## Arabidopsis thaliana Flavonol 3-O-glucosyltransferase UGT71C1 (UGT71C1)

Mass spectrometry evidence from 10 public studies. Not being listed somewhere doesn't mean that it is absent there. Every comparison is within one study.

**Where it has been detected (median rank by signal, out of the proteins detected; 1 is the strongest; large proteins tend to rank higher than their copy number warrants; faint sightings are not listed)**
- root	no. 1500 of 6600 (5 studies, 810 to 2300)
- seedling	no. 3800 of 6300 (3 studies, 3100 to 3800)

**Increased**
- nitrogen starvation vs control with nitrogen, in Arabidopsis thaliana Col-0 plants: 13-fold (n=4)
- nitrogen starvation vs control with nitrogen, in atg5 knockout, in Arabidopsis thaliana plants: 11-fold (n=4)
- nitrogen starvation vs control with nitrogen, in atg7 knockout, in Arabidopsis thaliana plants: 8.6-fold (n=4)
- nitrogen starvation vs control with nitrogen, in atg8 nine-gene mutant, in Arabidopsis thaliana plants: 8.5-fold (n=4)

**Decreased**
- 10 mM KNO3 vs 1 mM KNO3, in Col-0 wild type, in roots of 11-day-old Arabidopsis thaliana seedlings: 1.8-fold (n=4)
- 10 mM KNO3 vs 1 mM KNO3, in anac mutant, in roots of 11-day-old Arabidopsis thaliana seedlings: 2-fold (n=3)
- 24 h white light vs 0 h (etiolated), in whole seedlings of Arabidopsis thaliana Col-0 grown 3 days in the dark: 2.9-fold (n=3)
- carbon starvation vs control with carbon, in Arabidopsis thaliana Col-0 plants: 1.9-fold (n=4)
- carbon starvation vs control with carbon, in atg8 nine-gene mutant, in Arabidopsis thaliana plants: 1.5-fold (n=4)